## APCDD1L (Protein APCDD1-like) in Homo sapiens

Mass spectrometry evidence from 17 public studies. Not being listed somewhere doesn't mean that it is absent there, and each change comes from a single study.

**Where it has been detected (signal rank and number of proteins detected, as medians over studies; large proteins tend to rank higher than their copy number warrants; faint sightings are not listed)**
- pancreatic cancer cells; no. 1000 of 6300 (1 study)
- skeletal muscle fibers; no. 1700 of 3200 (1 study)
- Hs 578T cells; no. 2800 of 5800 (1 study)
- MDA-MB-231 cells; no. 4100 of 9300 (3 studies, 3700 to 6500)
- TIG-3 cells; no. 3500 of 6700 (1 study)
- kidney tubular epithelial cells; no. 5000 of 9200 (1 study)
- IMR-90 cells; no. 4700 of 7500 (1 study)
- LM2 cells; no. 4800 of 7400 (1 study)
- iPSC-derived cardiomyocytes; no. 7500 of 11000 (1 study)

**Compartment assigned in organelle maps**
- plasma membrane; SGBS preadipocytes

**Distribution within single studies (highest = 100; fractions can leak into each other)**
- HCC2157 cells 100, MDA-MB-231 cells 89, HCC1937 cells 37, MDA-MB-468 cells 33, down to SUM185PE cells 28
- G-361 cells 100, SK-MEL-1 cells 65, A375 cells 13, RPMI-7951 cells 5

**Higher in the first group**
- CL1-5 cell line vs CL1-0 cell line [membrane proteins from human lung adenocarcinoma cell lines]: quantified only in CL1-5 (n=3)

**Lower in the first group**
- STM METTL3 inhibitor vs DMSO [secreted proteins in conditioned medium of cultured human cells]: 1.4x (n=4)
- STM METTL3 inhibitor vs DMSO [cultured human cells]: 1.7x (n=4)
- Torin2 (24 h) vs DMSO [human HMC3 microglial cells]: 2.4x (n=3)
- replicative senescent vs proliferative [NP-40-insoluble fraction of human IMR90 lung fibroblasts]: 1.9x (n=4)
- replicative senescent vs proliferative, both ATP-supplemented [NP-40-insoluble fraction of human IMR90 lung fibroblasts]: 2x (n=4)
- replicative senescent vs proliferative [NP-40-soluble fraction of human IMR90 lung fibroblasts]: 1.8x (n=4)
- replicative senescent vs proliferative, both ATP-supplemented [NP-40-soluble fraction of human IMR90 lung fibroblasts]: 1.7x (n=4)
- replicative senescent vs proliferative [total lysate of human IMR90 lung fibroblasts]: 2x (n=4)
- Inflachromene (5 days) vs untreated [proliferative early-passage human IMR90 lung fibroblasts]: 2x (n=3)
- serum starvation (0.01% FBS, 1 day) vs complete medium [proliferative early-passage human IMR90 lung fibroblasts]: 2.3x (n=3)
- replicative senescent vs proliferative cells [human IMR90 lung fibroblasts]: 2.1x (n=4)
- replicative senescence vs proliferative cells [human IMR90 lung fibroblasts]: 2.1x (n=4)
- replicative senescence vs proliferative, both treated with 8 uM Bortezomib for 4 h [human IMR90 lung fibroblasts]: 1.5x (n=4)